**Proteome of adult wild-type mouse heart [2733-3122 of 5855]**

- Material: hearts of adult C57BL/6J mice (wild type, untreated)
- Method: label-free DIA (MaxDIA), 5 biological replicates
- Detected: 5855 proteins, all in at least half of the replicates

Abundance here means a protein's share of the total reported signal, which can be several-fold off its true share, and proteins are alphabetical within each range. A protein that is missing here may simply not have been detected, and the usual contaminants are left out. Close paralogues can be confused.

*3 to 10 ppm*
- RIKEN cDNA 2310061I04 gene (2310061I04Rik)
- ATP-dependent translocase ABCB1 (Abcb1a)
- Multidrug resistance-associated protein 1 (Abcc1)
- ATP-binding cassette sub-family F member 1 (Abcf1)
- Protein ABHD18 (Abhd18)
- Abl interactor 1 (Abi1)
- Angiotensin-converting enzyme (Ace)
- Actin-like protein 6A (Actl6a)
- Actin-related protein 10 (Actr10)
- Uncharacterized aarF domain-containing protein kinase 5 (Adck5)
- Gamma-adducin (Add3)
- Adhesion G protein-coupled receptor E5 (Adgre5)
- Protein argonaute-3 (Ago3)
- RAC-beta serine/threonine-protein kinase (Akt2)
- 5-aminolevulinate synthase, non-specific, mitochondrial (Alas1)
- Protein AMBP (Ambp)
- Anaphase-promoting complex subunit 5 (Anapc5)
- Acidic leucine-rich nuclear phosphoprotein 32 family member E (Anp32e)
- AP-1 complex subunit gamma-1 (Ap1g1)
- AP-4 complex subunit epsilon-1 (Ap4e1)
- DNA repair nuclease/redox regulator APEX1 (Apex1)
- Apolipoprotein C-III (Apoc3)
- ADP-ribosylation factor 6 (Arf6)
- Rho GDP-dissociation inhibitor 2 (Arhgdib)
- ADP-ribosylation factor-like protein 3 (Arl3)
- ADP-ribosylation factor-like protein 6-interacting protein 1 (Arl6ip1)
- GPI-linked NAD(P)(+)--arginine ADP-ribosyltransferase 1 (Art1)
- Splicing regulator ARVCF (Arvcf)
- Atlastin-3 (Atl3)
- V-type proton ATPase subunit C 1 (Atp6v1c1)
- Probable phospholipid-transporting ATPase IIA (Atp9a)
- Zinc-alpha-2-glycoprotein (Azgp1)
- B-cell receptor-associated protein 29 (Bcap29)
- Vesicle transport protein SEC20 (Bnip1)
- Bone marrow stromal antigen 2 (Bst2)
- Complement component C8 beta chain (C8b)
- Calcium/calmodulin-dependent protein kinase type II subunit alpha (Camk2a)
- Histone-arginine methyltransferase CARM1 (Carm1)
- Carnosine N-methyltransferase (Carnmt1)
- Cysteine--tRNA ligase, cytoplasmic (Cars1)
- Caspase-3 (Casp3)
- Caveolae-associated protein 3 (Cavin3)
- E3 ubiquitin-protein ligase CBL (Cbl)
- Carbonyl reductase [NADPH] 3 (Cbr3)
- Cyclin-Y (Ccny)
- Cadherin-5 (Cdh5)
- CDP-diacylglycerol--inositol 3-phosphatidyltransferase (Cdipt)
- Protein CEBPZOS (Cebpzos)
- Coiled-coil-helix-coiled-coil-helix domain-containing protein 2 (Chchd2)
- Choline/ethanolamine kinase (Chkb)
- Charged multivesicular body protein 1a (Chmp1a)
- Charged multivesicular body protein 3 (Chmp3)
- Tetranectin (Clec3b)
- Clathrin interactor 1 (Clint1)
- Putative lipid scramblase CLPTM1 (Clptm1)
- 2',3'-cyclic-nucleotide 3'-phosphodiesterase (Cnp)
- Conserved oligomeric Golgi complex subunit 5 (Cog5)
- Ubiquinone biosynthesis protein COQ4 homolog, mitochondrial (Coq4)
- Carboxypeptidase B2 (Cpb2)
- Cytoplasmic polyadenylation element-binding protein 3 (Cpeb3/Cpeb2)
- Carboxypeptidase M (Cpm)
- Crk-like protein (Crkl)
- Rootletin (Crocc)
- Cysteine and glycine-rich protein 2 (Csrp2)
- Spliceosome-associated protein CWC15 homolog (Cwc15)
- Dolichyl-diphosphooligosaccharide--protein glycosyltransferase subunit DAD1 (Dad1)
- DDB1- and CUL4-associated factor 8 (Dcaf8)
- m7GpppX diphosphatase (Dcps)
- Dynactin subunit 3 (Dctn3)
- ATP-dependent RNA helicase DDX3X (Ddx3x/D1Pas1)
- ATP-dependent RNA helicase DDX42 (Ddx42)
- Dehydrogenase/reductase SDR family member 7 (Dhrs7)
- Disks large homolog 1 (Dlg1)
- DNA methyltransferase 1-associated protein 1 (Dmap1)
- DnaJ homolog subfamily C member 28 (Dnajc28)
- Developmentally-regulated GTP-binding protein 1 (Drg1)
- Developmentally-regulated GTP-binding protein 2 (Drg2)
- Nondiscriminating glutamyl-tRNA synthetase EARS2, mitochondrial (Ears2)
- Endothelial differentiation-related factor 1 (Edf1)
- EEF1A lysine methyltransferase 2 (Eef1akmt2)
- Protein EFR3 homolog B (Efr3b)
- Eukaryotic translation initiation factor 3 subunit D (Eif3d)
- Eukaryotic translation initiation factor 4E type 3 (Eif4e3)
- ER membrane protein complex subunit 2 (Emc2)
- ER membrane protein complex subunit 4 (Emc4)
- Echinoderm microtubule-associated protein-like 4 (Eml4)
- Ectonucleoside triphosphate diphosphohydrolase 1 (Entpd1)
- Ectonucleoside triphosphate diphosphohydrolase 2 (Entpd2)
- Ectonucleoside triphosphate diphosphohydrolase 5 (Entpd5)
- Epsin-1 (Epn1)
- ELKS/Rab6-interacting/CAST family member 1 (Erc1)
- Erlin-2 (Erlin2)
- Endoplasmic reticulum resident protein 44 (Erp44)
- Exocyst complex component 4 (Exoc4)
- Exostosin-2 (Ext2)
- Coagulation factor XII (F12)
- Protein FAM234A (Fam234a)
- Formin-like protein 1 (Fmnl1)
- Flavin-containing monooxygenase 5 (Fmo5)
- Formin-binding protein 1-like (Fnbp1l)
- Protein farnesyltransferase/geranylgeranyltransferase type-1 subunit alpha (Fnta)
- RNA-binding protein FXR2 (Fxr2)
- GTPase-activating protein and VPS9 domain-containing protein 1 (Gapvd1)
- Glutamyl-tRNA(Gln) amidotransferase subunit B, mitochondrial (Gatb)
- Guanylate-binding protein 3 (Gbp3)
- Guanylate-binding protein 9 (Gbp9)
- Glutamate--cysteine ligase regulatory subunit (Gclm)
- Glycine cleavage system H protein, mitochondrial (Gcsh)
- ARF GTPase-activating protein GIT2 (Git2)
- Glutaredoxin-2, mitochondrial (Glrx2)
- Mannose-1-phosphate guanylyltransferase catalytic subunit beta (Gmppb)
- Glucosamine-6-phosphate deaminase 1 (Gnpda1)
- Golgi reassembly-stacking protein 2 (Gorasp2)
- Phosphatidylinositol-glycan-specific phospholipase D (Gpld1)
- Growth factor receptor-bound protein 10 (Grb10)
- GRIP1-associated protein 1 (Gripap1)
- General transcription factor IIF subunit 2 (Gtf2f2)
- General transcription factor II-I (Gtf2i)
- GTP-binding protein 2 (Gtpbp2)
- Guanylate cyclase soluble subunit beta-1 (Gucy1b1)
- H-2 class I histocompatibility antigen, K-B alpha chain (H2-K1)
- Heme-binding protein 1 (Hebp1)
- HECT domain E3 ubiquitin protein ligase 4 (Hectd4)
- Probable E3 ubiquitin-protein ligase HERC4 (Herc4)
- High mobility group protein B3 (Hmgb3)
- Non-histone chromosomal protein HMG-17 (Hmgn2)
- Heterogeneous nuclear ribonucleoprotein H3 (Hnrnph3)
- Heat shock-related 70 kDa protein 2 (Hspa2)
- Intercellular adhesion molecule 2 (Icam2)
- Interferon-activable protein 204 (Ifi204)
- Interferon-induced transmembrane protein 3 (Ifitm3)
- Immunoglobulin-binding protein 1 (Igbp1)
- Ig heavy chain V region 1-72 (Ighv1-72/Ighv1-62-3)
- Immunoglobulin heavy variable 1-81 (Ighv1-81)
- Immunoglobulin kappa variable 4-57 (Igkv4-57)
- Interferon-inducible GTPase 1 (Iigp1)
- Inositol monophosphatase 2 (Impa2)
- Inverted formin-2 (Inf2)
- Ras GTPase-activating-like protein IQGAP2 (Iqgap2)
- Ubiquitin-like protein ISG15 (Isg15)
- Isochorismatase domain-containing protein 2B (Isoc2b)
- IST1 homolog (Ist1)
- Inositol-3-phosphate synthase 1 (Isyna1)
- Integrin beta-2 (Itgb2)
- Inter-alpha-trypsin inhibitor heavy chain H3 (Itih3)
- ATP-sensitive inward rectifier potassium channel 11 (Kcnj11)
- Lysine-specific histone demethylase 1A (Kdm1a)
- Kinesin light chain 1 (Klc1)
- Importin subunit alpha-5 (Kpna1)
- Importin subunit alpha-7 (Kpna6)
- Keratin, type II cytoskeletal 7 (Krt7)
- Ragulator complex protein LAMTOR3 (Lamtor3)
- Xylosyl- and glucuronyltransferase LARGE1 (Large1)
- Leucine--tRNA ligase, cytoplasmic (Lars1)
- Legumain (Lgmn)
- Lipoyl synthase, mitochondrial (Lias)
- DNA ligase 3 (Lig3)
- LIM domain and actin-binding protein 1 (Lima1)
- Protein lin-7 homolog C (Lin7c)
- Lysosomal acid lipase/cholesteryl ester hydrolase (Lipa)
- Endoplasmic reticulum junction formation protein lunapark (Lnpk)
- Acyl-CoA:lysophosphatidylglycerol acyltransferase 1 (Lpgat1)
- Leucine-rich repeat-containing protein 39 (Lrrc39)
- Leucine-rich repeat-containing protein 57 (Lrrc57)
- Leucine-rich repeat-containing protein 59 (Lrrc59)
- Volume-regulated anion channel subunit LRRC8A (Lrrc8a)
- Protein LSM12 (Lsm12)
- U6 snRNA-associated Sm-like protein LSm3 (Lsm3)
- U6 snRNA-associated Sm-like protein LSm4 (Lsm4)
- Leucine-rich single-pass membrane protein 2 (Lsmem2)
- Lactotransferrin (Ltf)
- Acyl-protein thioesterase 2 (Lypla2)
- Leucine zipper transcription factor-like protein 1 (Lztfl1)
- Cation-dependent mannose-6-phosphate receptor (M6pr)
- Beta-mannosidase (Manba)
- Microtubule-associated protein 1 light chain 3 alpha (Map1lc3a/Map1lc3b)
- Dual specificity mitogen-activated protein kinase kinase 2 (Map2k2)
- Mitogen-activated protein kinase kinase kinase kinase 5 (Map4k5)
- Mitogen-activated protein kinase 1 (Mapk1)
- Microtubule-associated serine/threonine-protein kinase 4 (Mast4)
- Cell surface glycoprotein MUC18 (Mcam)
- Methyl-CpG-binding protein 2 (Mecp2)
- LRP chaperone MESD (Mesd)
- Lactadherin (Mfge8)
- Melanoma inhibitory activity protein 2 (Mia2)
- Myeloid leukemia factor 1 (Mlf1)
- Myeloid leukemia factor 2 (Mlf2)
- Multimerin-2 (Mmrn2)
- Myeloid nuclear differentiation antigen like (Mndal)
- Myosin phosphatase Rho-interacting protein (Mprip)
- Double-strand break repair protein MRE11 (Mre11)
- Large ribosomal subunit protein uL18m (Mrpl18)
- Large ribosomal subunit protein bL20m (Mrpl20)
- Large ribosomal subunit protein uL30m (Mrpl30)
- Large ribosomal subunit protein bL33m (Mrpl33)
- Large ribosomal subunit protein bL34m (Mrpl34)
- Large ribosomal subunit protein mL38 (Mrpl38)
- Small ribosomal subunit protein uS11m (Mrps11)
- Small ribosomal subunit protein uS14m (Mrps14)
- Small ribosomal subunit protein uS15m (Mrps15)
- Small ribosomal subunit protein uS3m (Mrps24)
- Protein LYRIC (Mtdh)
- Microtubule-associated tumor suppressor candidate 2 homolog (Mtus2)
- Multivesicular body subunit 12A (Mvb12a)
- c-Myc-binding protein (Mycbp)
- Myomesin-3 (Myom3)
- N-acetylneuraminate-9-phosphate synthase (Nans)
- Ncbp2 antisense 2 (head to head) (Ncbp2as2)
- Serine/threonine-protein kinase Nek7 (Nek7)
- Neudesin (Nenf)
- NIF3-like protein 1 (Nif3l1)
- Nucleoside diphosphate kinase 3 (Nme3)
- Neuroplastin (Nptn)
- Cytosolic 5'-nucleotidase 1A (Nt5c1a)
- Nuclear pore complex protein Nup153 (Nup153)
- Nucleoporin p58/p45 (Nup58)
- Obscurin-like protein 1 (Obsl1)
- 2-oxoglutarate and iron-dependent oxygenase domain-containing protein 3 (Ogfod3)
- Oxysterol-binding protein-related protein 6 (Osbpl6)
- Oxidation resistance protein 1 (Oxr1)
- Platelet-activating factor acetylhydrolase IB subunit alpha2 (Pafah1b2)
- Platelet-activating factor acetylhydrolase 2, cytoplasmic (Pafah2)
- Polyadenylate-binding protein-interacting protein 1 (Paip1)
- Paralemmin-1 (Palm)
- Protein PALS2 (Pals2)
- Protocadherin 7 (Pcdh7)
- Peptide deformylase, mitochondrial (Pdf)
- PDZ and LIM domain protein 3 (Pdlim3)
- Sister chromatid cohesion protein PDS5 homolog A (Pds5a)
- Pyridoxal-dependent decarboxylase domain-containing protein 1 (Pdxdc1)
- Peroxisomal biogenesis factor 19 (Pex19)
- Peroxisomal targeting signal 2 receptor (Pex7)
- 6-phosphofructo-2-kinase/fructose-2,6-bisphosphatase 2 (Pfkfb2)
- Membrane-associated progesterone receptor component 1 (Pgrmc1)
- Membrane-associated progesterone receptor component 2 (Pgrmc2)
- Phosphatidylinositol 5-phosphate 4-kinase type-2 alpha (Pip4k2a)
- Phosphatidylinositol transfer protein beta isoform (Pitpnb)
- Cytoplasmic phosphatidylinositol transfer protein 1 (Pitpnc1)
- cAMP-dependent protein kinase inhibitor alpha (Pkia)
- 1-phosphatidylinositol 4,5-bisphosphate phosphodiesterase (Plcb4)
- Multifunctional procollagen lysine hydroxylase and glycosyltransferase LH3 (Plod3)
- Bifunctional polynucleotide phosphatase/kinase (Pnkp)
- Patatin-like phospholipase domain-containing protein 7 (Pnpla7)
- Calcium-independent phospholipase A2-gamma (Pnpla8)
- Podocalyxin (Podxl)
- Serum paraoxonase/lactonase 3 (Pon3)
- Phosphopantothenate--cysteine ligase (Ppcs)
- Peptidyl-prolyl cis-trans isomerase G (Ppig)
- Protein phosphatase 1A (Ppm1a)
- Protein phosphatase 1F (Ppm1f)
- Protein phosphatase 1 regulatory subunit 14C (Ppp1r14c)
- 3222402P14Rik protein (Ppp2r3a)
- Prolyl endopeptidase-like (Prepl)
- cAMP-dependent protein kinase catalytic subunit beta (Prkacb)
- Glucosidase 2 subunit beta (Prkcsh)
- Serine/threonine-protein kinase D2 (Prkd2)
- Interferon-inducible double-stranded RNA-dependent protein kinase activator A (Prkra)
- Protein arginine N-methyltransferase 5 (Prmt5)
- Pre-mRNA-processing factor 6 (Prpf6)
- Prosaposin (Psap)
- PC4 and SFRS1-interacting protein (Psip1)
- Polypyrimidine tract-binding protein 2 (Ptbp2)
- Prostaglandin E synthase 3 (Ptges3)
- Phosphatidylglycerophosphatase and protein-tyrosine phosphatase 1 (Ptpmt1)
- UPF0235 protein C15orf40 homolog (Q9CRC3)
- Glutamyl-tRNA(Gln) amidotransferase subunit A, mitochondrial (Qrsl1)
- Rab11 family-interacting protein 5 (Rab11fip5)
- Ras-related protein Rab-8A (Rab8a)
- Geranylgeranyl transferase type-2 subunit alpha (Rabggta)
- Rab-like protein 6 (Rabl6)
- RalA-binding protein 1 (Ralbp1)
- Ran GTPase-activating protein 1 (Rangap1)
- Ras-related protein Rap-2c (Rap2c)
- Ras GTPase-activating protein 1 (Rasa1)
- Histone-binding protein RBBP7 (Rbbp7)
- Retinol-binding protein 1 (Rbp1)
- Regulator of chromosome condensation (Rcc1)
- RILP-like protein 1 (Rilpl1)
- Ribonuclease T2-B (Rnaset2b/Rnaset2a)
- E3 ubiquitin-protein ligase RNF181 (Rnf181)
- Ribulose-phosphate 3-epimerase (Rpe)
- Large ribosomal subunit protein eL37 (Rpl37)
- Regulatory-associated protein of mTOR (Rptor)
- Reticulon-1 (Rtn1)
- SAM and SH3 domain-containing protein 1 (Sash1)
- Secretory carrier-associated membrane protein 1 (Scamp1)
- Secretory carrier-associated membrane protein 2 (Scamp2)
- Secretory carrier-associated membrane protein 3 (Scamp3)
- SEC24 homolog B, COPII coat complex component (Sec24b)
- Protein transport protein Sec61 subunit beta (Sec61b)
- Translocation protein SEC63 homolog (Sec63)
- Selenide, water dikinase 1 (Sephs1)
- Selenide, water dikinase 2 (Sephs2)
- Septin-4 (Septin4)
- Septin-8 (Septin8)
- Protein Z-dependent protease inhibitor (Serpina10)
- Splicing factor 1 (Sf1)
- Splicing factor 3B subunit 4 (Sf3b4)
- Sphingosine-1-phosphate lyase 1 (Sgpl1)
- SH3 domain-binding glutamic acid-rich-like protein 3 (Sh3bgrl3)
- Serine/threonine-protein kinase SIK3 (Sik3)
- Paired amphipathic helix protein Sin3a (Sin3a)
- Superkiller complex protein 2 (Skic2)
- Superkiller complex protein 8 (Skic8)
- Solute carrier family 25 member 35 (Slc25a35)
- SWI/SNF-related matrix-associated actin-dependent regulator of chromatin subfamily A member 2 (Smarca2)
- SWI/SNF complex subunit SMARCC2 (Smarcc2)
- Small integral membrane protein 12 (Smim12)
- Gene model 561, (NCBI) (Smim26)
- Sphingomyelin phosphodiesterase 2 (Smpd2)
- Sphingomyelin phosphodiesterase 4 (Smpd4)
- Smoothelin-like protein 2 (Smtnl2)
- SNARE-associated protein Snapin (Snapin)
- Vacuolar-sorting protein SNF8 (Snf8)
- Small nuclear ribonucleoprotein G (Snrpg)
- Small nuclear ribonucleoprotein-associated protein N (Snrpn/Snrpb)
- Sorting nexin-5 (Snx5)
- Spartin (Spart)
- Signal peptidase complex subunit 2 (Spcs2)
- Signal recognition particle subunit SRP54 (Srp54)
- Signal recognition particle subunit SRP72 (Srp72)
- SRSF protein kinase 2 (Srpk2)
- Signal recognition particle receptor subunit alpha (Srpra)
- STE20/SPS1-related proline-alanine-rich protein kinase (Stk39)
- Striatin-3 (Strn3)
- SURP and G-patch domain-containing protein 2 (Sugp2)
- TGF-beta-activated kinase 1 and MAP3K7-binding protein 1 (Tab1)
- RISC-loading complex subunit TARBP2 (Tarbp2)
- Threonine--tRNA ligase 1, cytoplasmic (Tars1)
- Threonine--tRNA ligase 2, cytoplasmic (Tars3)
- TBC1 domain family member 5 (Tbc1d5)
- Tubulin-specific chaperone A (Tbca)
- Transcription factor EB (Tfeb)
- Thyroid hormone receptor-associated protein 3 (Thrap3)
- Thiamine-triphosphatase (Thtpa)
- Mitochondrial import inner membrane translocase subunit Tim10 (Timm10)
- Mitochondrial import inner membrane translocase subunit Tim9 (Timm9)
- Transmembrane emp24 domain-containing protein 9 (Tmed9)
- Transmembrane protein 223 (Tmem223)
- TATA element modulatory factor (Tmf1)
- Tropomodulin-2 (Tmod2)
- Tropomodulin-3 (Tmod3)
- Tropomodulin-4 (Tmod4)
- Protein disulfide-isomerase TMX3 (Tmx3)
- Tumor necrosis factor alpha-induced protein 8 (Tnfaip8)
- TNFAIP3-interacting protein 1 (Tnip1)
- Serine/threonine-protein kinase TNNI3K (Tnni3k)
- Transportin-1 (Tnpo1)
- Mitochondrial import receptor subunit TOM40B (Tomm40l)
- DNA topoisomerase 2-beta (Top2b)
- TraB domain-containing protein (Trabd)
- Trafficking protein particle complex subunit 4 (Trappc4)
- Trafficking protein particle complex 8 (Trappc8)
- Transcription intermediary factor 1-beta (Trim28)
- Tripartite motif-containing protein 54 (Trim54)
- E3 ubiquitin-protein ligase TRIP12 (Trip12)
- tRNA (guanine(10)-N(2))-methyltransferase TRMT11 (Trmt11)
- Multifunctional methyltransferase subunit TRM112-like protein (Trmt112)
- Mitochondrial tRNA-specific 2-thiouridylase 1 (Trmu)
- Tetratricopeptide repeat protein 19, mitochondrial (Ttc19)
- Tubulin--tyrosine ligase-like protein 12 (Ttll12)
- SUMO-activating enzyme subunit 2 (Uba2)
- Ubiquitin-like modifier-activating enzyme 5 (Uba5)
- Ubiquitin-associated protein 2 (Ubap2)
- Ubiquitin-conjugating enzyme E2 G1 (Ube2g1)
- (E3-independent) E2 ubiquitin-conjugating enzyme UBE2O (Ube2o)
- Ubiquitin-conjugating enzyme E2 variant 1 (Ube2v1)
- Ubiquitin-conjugating enzyme E2 Z (Ube2z)
- Ubiquitin-like protein 5 (Ubl5)
- Ubiquitin-like domain-containing CTD phosphatase 1 (Ublcp1)
- Ubiquilin-2 (Ubqln2)
- E3 ubiquitin-protein ligase UBR3 (Ubr3)
- Ubiquinol-cytochrome-c reductase complex assembly factor 3 (Uqcc3)
- Ubiquitin carboxyl-terminal hydrolase 15 (Usp15)
- Ubiquitin carboxyl-terminal hydrolase 19 (Usp19)
- Ubiquitin carboxyl-terminal hydrolase 25 (Usp25)
- Ubiquitin carboxyl-terminal hydrolase 28 (Usp28)
- Ubiquitin carboxyl-terminal hydrolase 39 (Usp39)
- Versican core protein (Vcan)
- Vacuolar protein sorting 13D (Vps13d)
- VPS35 endosomal protein-sorting factor-like (Vps35l)
- Vacuolar protein sorting-associated protein 45 (Vps45)
- Vacuolar protein sorting-associated protein 4A (Vps4a)
- Vacuolar protein sorting-associated protein VTA1 homolog (Vta1)
- WD repeat-containing protein 37 (Wdr37)
- Serine/threonine-protein kinase WNK1 (Wnk1)
- DNA repair protein complementing XP-C cells homolog (Xpc)
- Protein YIF1A (Yif1a)
- YLP motif-containing protein 1 (Ylpm1)
- Zinc finger protein 638 (Znf638)